Title: Urine lipids in human focal segmental glomerulosclerosis versus healthy controls, positive mode

Focal segmental glomerulosclerosis (FSGS) is a scarring injury of parts of the kidney's glomeruli, centred on the podocytes. It typically causes heavy proteinuria, often with nephrotic syndrome. Urine lipids from patients with FSGS were compared with those from healthy controls by reversed-phase LC-MS in positive mode.

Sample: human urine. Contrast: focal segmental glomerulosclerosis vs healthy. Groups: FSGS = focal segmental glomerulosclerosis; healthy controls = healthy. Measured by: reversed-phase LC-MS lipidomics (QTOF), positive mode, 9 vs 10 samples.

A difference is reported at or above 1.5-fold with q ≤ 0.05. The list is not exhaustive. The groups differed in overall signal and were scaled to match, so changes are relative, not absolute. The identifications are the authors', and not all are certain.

Of 160 compounds compared, 32 were higher and 3 lower in “FSGS” than in “healthy controls”.

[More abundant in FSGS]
- LPC 18:2 — 5.3×
- PC P-34:2 or PC O-34:3 — 5.2×
- PC 36:5 — 4.5×
- PC 34:3 — 4×
- LPC 20:4 — 3.9×
- PC O-36:3 — 3.6×
- PC P-38:3 or PC O-38:4 — 3.4×
- PC 38:6 — 3.2×
- PC 40:4 — 3.1×
- LPC 18:1 — 3×
- PC P-36:4 or PC O-36:5 — 2.9×
- LPC 16:0 — 2.8×
- PC 36:4 — 2.7×
- PC 32:2 — 2.7×
- PC 38:4 — 2.5×
- CAR 18:2 — 2.5×
- PC 40:5 — 2.5×
- PE O-38:5 — 2.4×
- PC 38:5 — 2.3×
- PC O-38:5 — 2.3×
- PC 34:2 — 2.2×
- PC 40:8 — 2.2×
- PC O-40:7 — 2.1×
- SM 36:2;O2 — 2.1×
- SM 34:2;O2 — 2.1×
- PC 36:3 — 1.9×
- PC 40:7 — 1.9×
- PC 37:4 — 1.9×
- PC 33:2 — 1.8×
- PC 32:1 — 1.6×
- PC 36:2 — 1.6×
- PC 35:2 — 1.6×

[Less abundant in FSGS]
- PE 40:7 — 7.4×
- GlcCer 42:2 — 3.7×
- SM 41:1;O2 — 3.4×

Nearly all the higher rows are phosphatidylcholines, including ether-linked forms, and lysophosphatidylcholines such as LPC 18:2 and LPC 20:4, several rising three- to more than fivefold. These are major lipids of plasma lipoproteins and of albumin-bound pools, which is consistent with filtration of plasma lipid through a leaky glomerular barrier, though changes in kidney lipid metabolism cannot be excluded. The study does not say whether urine dilution was corrected, so part of the difference may also reflect urine concentration.